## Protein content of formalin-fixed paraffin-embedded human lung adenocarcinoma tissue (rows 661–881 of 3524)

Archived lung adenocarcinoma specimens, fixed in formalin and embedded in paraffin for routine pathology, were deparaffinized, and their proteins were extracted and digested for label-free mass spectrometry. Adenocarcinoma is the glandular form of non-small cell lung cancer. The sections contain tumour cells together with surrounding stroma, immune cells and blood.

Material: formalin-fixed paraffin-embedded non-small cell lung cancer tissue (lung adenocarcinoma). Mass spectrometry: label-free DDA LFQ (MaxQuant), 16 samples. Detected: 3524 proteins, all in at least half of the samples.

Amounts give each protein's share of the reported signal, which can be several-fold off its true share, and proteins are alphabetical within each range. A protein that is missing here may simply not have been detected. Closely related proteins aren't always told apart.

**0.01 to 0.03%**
- ACTB (Actin, cytoplasmic 1)
- ACTR1A (Alpha-centractin)
- ADH5 (Alcohol dehydrogenase class-3)
- AK3 (GTP:AMP phosphotransferase AK3, mitochondrial)
- AKR1B10 (Aldo-keto reductase family 1 member B10)
- AKR7A2 (Aflatoxin B1 aldehyde reductase member 2)
- ALDH18A1 (Delta-1-pyrroline-5-carboxylate synthase)
- ALDH3A2 (Aldehyde dehydrogenase family 3 member A2)
- ALDH7A1 (Alpha-aminoadipic semialdehyde dehydrogenase)
- ALDOC (Fructose-bisphosphate aldolase C)
- ALYREF (THO complex subunit 4)
- AP1B1 (AP-1 complex subunit beta-1)
- AP2A1 (AP-2 complex subunit alpha-1)
- APOH (Beta-2-glycoprotein 1)
- ATL3 (Atlastin-3)
- ATP5F1C (ATP synthase F(1) complex subunit gamma, mitochondrial)
- ATP5F1D (ATP synthase F(1) complex subunit delta, mitochondrial)
- AZU1 (Azurocidin)
- BASP1 (Brain acid soluble protein 1)
- BCAM (Basal cell adhesion molecule)
- BLVRA (Biliverdin reductase A)
- C1QBP (Complement component 1 Q subcomponent-binding protein, mitochondrial)
- C9 (Complement component C9)
- CAPZA2 (F-actin-capping protein subunit alpha-2)
- CAST (Calpastatin)
- CD44 (CD44 antigen)
- CDC37 (Hsp90 co-chaperone Cdc37)
- CEACAM5 (Cell adhesion molecule CEACAM5)
- CKB (Creatine kinase B-type)
- CMPK1 (UMP-CMP kinase)
- CNN2 (Calponin-2)
- CNN3 (Calponin-3)
- COL18A1 (Collagen alpha-1(XVIII) chain)
- COL3A1 (Collagen alpha-1(III) chain)
- COL4A1 (Collagen alpha-1(IV) chain)
- COMT (Catechol O-methyltransferase)
- CRYZ (Quinone oxidoreductase)
- CTSH (Pro-cathepsin H)
- CTSZ (Cathepsin Z)
- CYB5R1 (NADH-cytochrome b5 reductase 1)
- CYCS (Cytochrome c)
- CYFIP1 (Cytoplasmic FMR1-interacting protein 1)
- CYRIB (CYFIP-related Rac1 interactor B)
- DBNL (Drebrin-like protein)
- DCTN1 (Dynactin subunit 1)
- DCTN2 (Dynactin subunit 2)
- DDB1 (DNA damage-binding protein 1)
- DHX15 (ATP-dependent RNA helicase DHX15)
- DLD (Dihydrolipoyl dehydrogenase, mitochondrial)
- DNPEP (Aspartyl aminopeptidase)
- DPP3 (Dipeptidyl peptidase 3)
- ECHS1 (Enoyl-CoA hydratase, mitochondrial)
- ECI1 (Enoyl-CoA delta isomerase 1, mitochondrial)
- EEF1B2 (Elongation factor 1-beta)
- EFHD2 (EF-hand domain-containing protein D2)
- EFTUD2 (116 kDa U5 small nuclear ribonucleoprotein component)
- EHD1 (EH domain-containing protein 1)
- EHD4 (EH domain-containing protein 4)
- EIF3B (Eukaryotic translation initiation factor 3 subunit B)
- EIF3C/EIF3CL (Eukaryotic translation initiation factor 3 subunit C)
- EIF3E (Eukaryotic translation initiation factor 3 subunit E)
- EIF3F (Eukaryotic translation initiation factor 3 subunit F)
- EIF4B (Eukaryotic translation initiation factor 4B)
- EIF4H (Eukaryotic translation initiation factor 4H)
- ELAVL1 (ELAV-like protein 1)
- EML4 (Echinoderm microtubule-associated protein-like 4)
- ENO2 (Gamma-enolase)
- ERAP1 (Endoplasmic reticulum aminopeptidase 1)
- ERH (Enhancer of rudimentary homolog)
- ERP44 (Endoplasmic reticulum resident protein 44)
- ESD (S-formylglutathione hydrolase)
- ETFB (Electron transfer flavoprotein subunit beta)
- FBL (rRNA 2'-O-methyltransferase fibrillarin)
- FERMT2 (Fermitin family homolog 2)
- FERMT3 (Fermitin family homolog 3)
- FKBP3 (Peptidyl-prolyl cis-trans isomerase FKBP3)
- FLOT1 (Flotillin-1)
- G3BP1 (Ras GTPase-activating protein-binding protein 1)
- GAA (Lysosomal alpha-glucosidase)
- GATD3 (Glutamine amidotransferase class 1 domain containing 3)
- GBE1 (1,4-alpha-glucan-branching enzyme)
- GBP1 (Guanylate-binding protein 1)
- GDI1 (Rab GDP dissociation inhibitor alpha)
- GLO1 (Lactoylglutathione lyase)
- GPD2 (Glycerol-3-phosphate dehydrogenase, mitochondrial)
- GPX1 (Glutathione peroxidase 1)
- GSTK1 (Glutathione S-transferase kappa 1)
- H1-10 (Histone H1.10)
- H1-4 (Histone H1.4)
- HADH (Hydroxyacyl-coenzyme A dehydrogenase, mitochondrial)
- HBG1 (Hemoglobin subunit gamma-1)
- HCLS1 (Hematopoietic lineage cell-specific protein)
- HEXB (Beta-hexosaminidase subunit beta)
- HINT1 (Adenosine 5'-monophosphoramidase HINT1)
- HLA-B (HLA class I histocompatibility antigen, B alpha chain)
- HMGB2 (High mobility group protein B2)
- HNRNPUL1 (Heterogeneous nuclear ribonucleoprotein U-like protein 1)
- HRG (Histidine-rich glycoprotein)
- HUWE1 (E3 ubiquitin-protein ligase HUWE1)
- IARS2 (Isoleucine--tRNA ligase, mitochondrial)
- ICAM1 (Intercellular adhesion molecule 1)
- IGHG4 (Immunoglobulin heavy constant gamma 4)
- IGLV3-21 (Immunoglobulin lambda variable 3-21)
- ILK (Scaffold protein ILK)
- IPO5 (Importin-5)
- JUP (Junction plakoglobin)
- KARS1 (Lysine--tRNA ligase)
- KHDRBS1 (KH domain-containing, RNA-binding, signal transduction-associated protein 1)
- KNG1 (Kininogen-1)
- LAMP1 (Lysosome-associated membrane glycoprotein 1)
- LMAN2 (Vesicular integral-membrane protein VIP36)
- LMCD1 (LIM and cysteine-rich domains protein 1)
- LMO7 (LIM domain only protein 7)
- LONP1 (Lon protease homolog, mitochondrial)
- LRP1 (Prolow-density lipoprotein receptor-related protein 1)
- LSP1 (Lymphocyte-specific protein 1)
- MAPK1 (Mitogen-activated protein kinase 1)
- MAPRE1 (Microtubule-associated protein RP/EB family member 1)
- MARS1 (Methionine--tRNA ligase, cytoplasmic)
- MIF (Macrophage migration inhibitory factor)
- MNDA (Myeloid cell nuclear differentiation antigen)
- MTDH (Protein LYRIC)
- MTPAP (Poly(A) RNA polymerase, mitochondrial)
- MUC1 (Mucin-1)
- MUC5B (Mucin-5B)
- MYL9 (Myosin regulatory light polypeptide 9)
- NAGK (N-acetyl-D-glucosamine kinase)
- NAP1L4 (Nucleosome assembly protein 1-like 4)
- NARS1 (Asparagine--tRNA ligase, cytoplasmic)
- NDUFS1 (NADH-ubiquinone oxidoreductase 75 kDa subunit, mitochondrial)
- NID1 (Nidogen-1)
- NNT (NAD(P) transhydrogenase, mitochondrial)
- NOP56 (Nucleolar protein 56)
- NOP58 (Nucleolar protein 58)
- NQO1 (NAD(P)H dehydrogenase [quinone] 1)
- NSF (Vesicle-fusing ATPase)
- NSFL1C (NSFL1 cofactor p47)
- NUCB1 (Nucleobindin-1)
- OLA1 (Obg-like ATPase 1)
- ORM2 (Alpha-1-acid glycoprotein 2)
- PAFAH1B3 (Platelet-activating factor acetylhydrolase IB subunit alpha1)
- PALLD (Palladin)
- PCMT1 (Protein-L-isoaspartate(D-aspartate) O-methyltransferase)
- PDHB (Pyruvate dehydrogenase E1 component subunit beta, mitochondrial)
- PDLIM5 (PDZ and LIM domain protein 5)
- PDXDC1 (Pyridoxal-dependent decarboxylase domain-containing protein 1)
- PFKP (ATP-dependent 6-phosphofructokinase, platelet type)
- PIGR (Polymeric immunoglobulin receptor)
- PLIN3 (Perilipin-3)
- POR (NADPH--cytochrome P450 reductase)
- PSMA3 (Proteasome subunit alpha type-3)
- PSMB2 (Proteasome subunit beta type-2)
- PSMB4 (Proteasome subunit beta type-4)
- PSMB8 (Proteasome subunit beta type-8)
- PSMC2 (26S proteasome regulatory subunit 7)
- PSMC3 (26S proteasome regulatory subunit 6A)
- PSMC4 (26S proteasome regulatory subunit 6B)
- PSMC5 (26S proteasome regulatory subunit 8)
- PSMC6 (26S proteasome regulatory subunit 10B)
- PSMD1 (26S proteasome non-ATPase regulatory subunit 1)
- PSMD11 (26S proteasome non-ATPase regulatory subunit 11)
- PSMD3 (26S proteasome non-ATPase regulatory subunit 3)
- PTPN6 (Tyrosine-protein phosphatase non-receptor type 6)
- QARS1 (Glutamine--tRNA ligase)
- RAB14 (Ras-related protein Rab-14)
- RAB6A (Ras-related protein Rab-6A)
- RAD23B (UV excision repair protein RAD23 homolog B)
- RARS1 (Arginine--tRNA ligase, cytoplasmic)
- RBM14 (RNA-binding protein 14)
- RCN1 (Reticulocalbin-1)
- RPL24 (Large ribosomal subunit protein eL24)
- RPL27A (Large ribosomal subunit protein uL15)
- RPL29 (Large ribosomal subunit protein eL29)
- RPL30 (Large ribosomal subunit protein eL30)
- RPL32 (Large ribosomal subunit protein eL32)
- RPL34 (Large ribosomal subunit protein eL34)
- RPS15 (Small ribosomal subunit protein uS19)
- RPS21 (Small ribosomal subunit protein eS21)
- RPS24 (Small ribosomal subunit protein eS24)
- RPS26 (Small ribosomal subunit protein eS26)
- RPS27 (Small ribosomal subunit protein eS27)
- RTRAF (RNA transcription, translation and transport factor protein)
- RUVBL1 (RuvB-like 1)
- RUVBL2 (RuvB-like 2)
- S100A12 (Protein S100-A12)
- SAR1A (Small COPII coat GTPase SAR1A)
- SARS1 (Serine--tRNA ligase, cytoplasmic)
- SCARB2 (Lysosome membrane protein 2)
- SEC23B (Protein transport protein Sec23B)
- SF3A1 (Splicing factor 3A subunit 1)
- SF3B2 (Splicing factor 3B subunit 2)
- SF3B3 (Splicing factor 3B subunit 3)
- SH3D19 (SH3 domain-containing protein 19)
- SHMT2 (Serine hydroxymethyltransferase, mitochondrial)
- SLC25A24 (Mitochondrial adenyl nucleotide antiporter SLC25A24)
- SNRNP70 (U1 small nuclear ribonucleoprotein 70 kDa)
- SNRPD2 (Small nuclear ribonucleoprotein Sm D2)
- SNRPD3 (Small nuclear ribonucleoprotein Sm D3)
- SNX2 (Sorting nexin-2)
- SRP14 (Signal recognition particle 14 kDa protein)
- SRP72 (Signal recognition particle subunit SRP72)
- SRSF3 (Serine/arginine-rich splicing factor 3)
- SSR4 (Translocon-associated protein subunit delta)
- SUB1 (Activated RNA polymerase II transcriptional coactivator p15)
- SUCLG2 (Succinate--CoA ligase [GDP-forming] subunit beta, mitochondrial)
- SUMO2/SUMO4 (Small ubiquitin-related modifier 2)
- TARS1 (Threonine--tRNA ligase 1, cytoplasmic)
- TMED9 (Transmembrane emp24 domain-containing protein 9)
- TMEM43 (Transmembrane protein 43)
- TMPO (Lamina-associated polypeptide 2, isoform alpha)
- TMSB10 (Thymosin beta-10)
- TOP1 (DNA topoisomerase 1)
- TPR (Nucleoprotein TPR)
- TRAP1 (Heat shock protein 75 kDa, mitochondrial)
- TSN (Translin)
- TUBA4A (Tubulin alpha-4A chain)
- TUBB6 (Tubulin beta-6 chain)
- U2AF2 (Splicing factor U2AF 65 kDa subunit)
- UBE2L3/UBE2L5 (Ubiquitin-conjugating enzyme E2 L3)
- UBE2V2 (Ubiquitin-conjugating enzyme E2 variant 2)
- VASP (Vasodilator-stimulated phosphoprotein)